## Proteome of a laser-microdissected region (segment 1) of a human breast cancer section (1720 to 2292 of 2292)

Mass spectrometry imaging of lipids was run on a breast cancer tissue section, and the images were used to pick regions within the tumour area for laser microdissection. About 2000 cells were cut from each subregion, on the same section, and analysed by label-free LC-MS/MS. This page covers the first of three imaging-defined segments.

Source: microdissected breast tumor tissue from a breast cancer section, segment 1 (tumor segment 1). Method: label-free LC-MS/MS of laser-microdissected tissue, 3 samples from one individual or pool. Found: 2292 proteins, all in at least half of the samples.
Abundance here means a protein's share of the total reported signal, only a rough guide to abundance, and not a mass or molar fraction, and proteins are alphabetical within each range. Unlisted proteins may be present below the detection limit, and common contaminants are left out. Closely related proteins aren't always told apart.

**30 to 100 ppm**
  ABHD12
  ABHD16A
  ACOT7
  AFDN
  AIP
  ALYREF
  AP3D1
  APOC1
  ARFGEF2
  BDH1
  BRAF/ARAF/RAF1
  C5
  CA1
  CD46
  CHORDC1
  CLPTM1
  COPS8
  DDX23
  DEFA3/DEFA1
  DRG1
  DSG2
  DYNC1LI2
  ECE1
  EIF2B1
  EIF5B
  ENOPH1
  ESYT2
  FAP
  FHL2
  FNTA
  FXR1
  GALE
  GGH
  GIPC1
  GNA11
  HINT2
  HIP1R
  HSD17B8
  LIPA
  LSM3
  MIA3
  MMP2
  MPST
  NEDD8
  NEK9
  NHLRC2
  NMES1
  NNMT
  NUDT12
  NUP155
  NUP93
  OXCT1
  PAFAH1B2
  PAIP1
  PEX19
  PFDN4
  PFKM
  PGM3
  PLD3
  PNPT1
  PRKAR2B
  PSMB6
  PSME3
  PTGES2
  PTGR1
  RAB21
  RAB27B
  RAB5A
  RALB
  RANBP2
  RDH11
  SAR1B
  SART3
  SCUBE2/SCUBE1
  SEC24A
  SF3B5
  SF3B6
  SLTM
  STK4
  TBL1XR1
  TCEA1
  TECR
  TPPP3
  TPSAB1/TPSB2
  TRA2A
  YKT6

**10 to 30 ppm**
  ABCF2
  ACAA2
  ACAD9
  ACSS2
  ADD3
  ADK
  ADPGK
  AGL
  AGO2
  AGPAT3
  AKR1C1/AKR1C3
  ALDH4A1
  ALOX5AP
  ANK3
  ANKRD17/ANKHD1
  ANP32E
  AP1M1
  APPL2
  ARFGAP1
  ARHGAP17
  ARHGEF1
  ARIH1
  ARL3
  ARMCX1
  ARMCX2
  ARMCX3
  ARRB1
  AS3MT
  ATP1B3
  ATP2C1
  ATP5MK
  ATP5PF
  ATP6V0A1
  ATP6V1C1
  BACC1
  BAIAP2
  BAZ1B
  BCAS2
  BDH2
  BPHL
  BPNT2
  BRCC3
  BSG
  C11orf54
  C11orf98
  C1S
  C2
  C8A
  CARM1
  CASP1
  CASP3
  CAVIN1
  CCAR1
  CCS
  CD276
  CD47
  CD82
  CDC5L
  CDK2/CDK1/CDK3
  CHMP6
  CHP1
  CIAPIN1
  CISD2
  CKAP5
  CLDN3/CLDN4/CLDN9/…
  CLPP
  CNBP
  CNN1
  COL11A1
  COL18A1
  COL4A1/COL4A5
  COL4A2
  COLGALT1
  COPS5
  COPS7A
  COX6B1
  CRNN
  CSTF1
  CTHRC1
  CUL1
  CUTA
  CYB5R2
  CZIB
  DCPS
  DCTN3
  DDT/DDTL
  DDX21
  DECR2
  DEGS1
  DHCR7
  DHRS7B
  DHX29
  DIABLO
  DLGAP4
  DLST
  DNAJA2
  DNAJA3
  DNAJC19
  DUSP23
  DUSP3
  DUT
  DYNLRB1/DYNLRB2
  DYNLT1
  EEF1E1
  EIF2B4
  ELMOD2
  EMILIN1
  EPCAM
  EPN3
  EPS15
  EPS8L2
  ERLIN1
  ESR1
  EXOC4
  EXOC8
  F11R
  FAM98A
  FBXO22
  FECH
  FEN1
  FERMT2
  FKBP15
  FKBP9
  FN3K
  FN3KRP
  FUCA1
  G3BP2
  GAK
  GALC
  GAPVD1
  GATA3
  GGPS1
  GIGYF2
  GLB1
  GLIPR2
  GLRX5
  GMPR
  GNA13
  GNB4
  GNG12
  GNL1
  GOLPH3
  GOSR1
  GPX8
  GRIPAP1
  GSTM1/GSTM4/GSTM2/…
  GSTM3
  GUSB
  H6PD
  HAGH
  HAT1
  HCLS1
  HDAC1
  HDGFL2
  HELZ2
  HERC4
  HERC6
  HEXIM1
  HGD
  HK2
  HLA-DPA1
  HLA-F
  HMGCS1
  HS1BP3
  HSPA4L
  HTATIP2
  IGKV3-20
  IKBIP
  IL6ST
  IQGAP2
  IRGQ
  ITGB2
  ITIH3
  ITPK1
  ITPR2
  ITPR3
  KIAA1217
  KLC4
  KMO
  KPNA6/KPNA5
  LAMB1
  LAMC1
  LAMTOR2
  LAMTOR3
  LCMT1
  LGMN
  LRATD2
  LRRC15
  LZTFL1
  MAN2B1
  MAOA
  MAP1S
  MAP2K2
  MAP2K3
  MAPK14
  MB
  MFAP2
  MFGE8
  MICAL1
  MLF2
  MMUT
  MNDA
  MOB1A/MOB1B
  MPDU1
  MPI
  MRC2
  MRI1
  MRPL49
  MRPS7
  MRPS9
  MTARC2
  MTREX
  MTX1
  MYCBP
  MYEF2
  MYO1E
  MYO5B
  NAA10
  NASP
  NBN
  NCBP1
  NDRG3
  NDUFA11
  NDUFA12
  NDUFA6
  NDUFB3
  NDUFS6
  NDUFS7
  NDUFV2
  NFU1
  NIF3L1
  NLN
  NPLOC4
  NPNT
  NQO2
  NRBP1
  NRDC
  NUDCD2
  NUDT2
  NUDT21
  NUDT9
  NUP54
  OASL
  OGA
  OPA1
  OS9
  P4HA2
  PAPSS1
  PARP14
  PBDC1
  PDCD10
  PDCL3
  PDIA5
  PDLIM2
  PDLIM3
  PDS5A
  PECR
  PGAM5
  PGLYRP2
  PHYHD1
  PIN1
  PITRM1
  PLEKHF2
  PLGRKT
  PLOD1
  PMM2
  PMPCA
  PMPCB
  POFUT1
  POLB
  POLR2H
  PPP1R12A
  PPP1R13L
  PPP2R5A
  PPP2R5D/PPP2R5C
  PPP3CA/PPP3CB
  PPP5C
  PPT1
  PREB
  PRPF40A
  PRPF6
  PRPS2
  PSMB7
  PTGS1
  PTK7
  PTP4A2/PTP4A1
  PTPRC
  PTRH2
  PTRHD1
  PUDP
  PXDN
  PYCR1
  QNG1
  RAB30
  RAB35
  RAB3GAP2
  RAB5B
  RAB8A
  RAB9A
  RABAC1
  RABGGTA
  RAD21
  RAD23A
  RANBP1
  RDH14
  RETSAT
  RHOT2
  RNF170
  RPL22L1
  RRAGA/RRAGB
  RRP12
  SAMD9
  SAMD9L
  SCPEP1
  SCYL1
  SDHB
  SELENOT
  SEPTIN10
  SERPINB8
  SERPIND1
  SH3GL1
  SKIC3
  SLC27A3
  SLC27A4
  SMARCA2/SMARCA4
  SNRNP40
  SORBS3
  SP100/SP140L
  SP110
  SPAG9
  SPATS2L
  SPTLC2
  SRC
  SRPK1
  SRRM1
  SRSF11
  STIM1
  STK39
  STRN
  STRN3
  STUB1
  STX5
  STXBP3
  SUCLA2
  SUGT1
  SULT1A3/SULT1A4
  TAF15
  TAOK3/TAOK1
  TBC1D9B
  TCEAL6/TCEAL3/TCEAL5
  TCERG1
  TCIRG1
  TCOF1
  TES
  TGOLN2
  THEM6
  TIMM44
  TIPRL
  TJP1
  TM9SF1
  TMED3
  TMED5
  TMX4
  TNS1/TNS3/TNS2
  TOMM22
  TOMM34
  TOP2B/TOP2A
  TOR1A
  TOR1AIP2
  TRA2B
  TRAPPC3
  TRPS1
  TRRAP
  TTC39B
  TUFT1
  UBE2G2
  UBE2Z
  UBXN4
  UCHL5
  USP15
  USP39
  VPS28
  VPS45
  VWA1
  VWF
  WASF2
  WBP2
  WDFY1
  WDR77
  XPOT
  YIPF5

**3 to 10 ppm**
  ACSS3
  ACY1
  AFM
  AKT1
  ARFGEF3
  ARHGEF2
  ATP2B4/ATP2B1
  ATP9A/ATP9B
  BCKDHA
  CELF1
  CFD
  CFHR1
  CHCHD2/CHCHD2P9
  CRNKL1
  CSNK1D/CSNK1E
  CTNNBL1
  CUL4B
  DCTN4
  DDI2
  DDX18
  DDX42
  DTX3L
  EDC4
  FABP3
  FAM91A1
  FMNL1
  FYCO1
  GALNT2
  GALNT7
  GGT5
  GNPNAT1
  HMGCL
  HMGN5
  HSPBP1
  HTRA1
  IAH1
  IFIH1
  IGHV3-7/IGHV3-48/IGHV3-11/…
  IGKV3-15/IGKV3D-15/IGKV3-7/…
  IL16
  ISLR
  ISOC2
  KDM1A
  KRAS/HRAS/NRAS
  LIMS1/LIMS2
  LRRC1
  LTBP2
  MACROH2A2
  MIA2
  MICOS13
  MRPL44
  MTA2
  MTX2
  MYH11
  NFKB1
  NUB1
  NUDT16L1
  NUP62
  OVCA2
  PAK4
  PDAP1
  PDLIM4
  PGGT1B
  PIGS
  PIP4K2A/PIP4K2B
  POLR2B
  PPP6C
  PRPF31
  PXN
  RAB22A/RAB31
  RAB24
  RBP1
  RETREG3
  RNASET2
  SAA4
  SARS2
  SEPTIN6
  SERPINA4
  SERPINA6
  SERPINF2
  SKIC2
  TFAM
  THBS3
  TRADD
  TUBB3
  UBLCP1
  UBTF
  WDR13
  WDR26
  ZFR

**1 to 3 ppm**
  CFI
  CTSG
  GBP4/GBP7
  HPR
  MFAP4
  WAS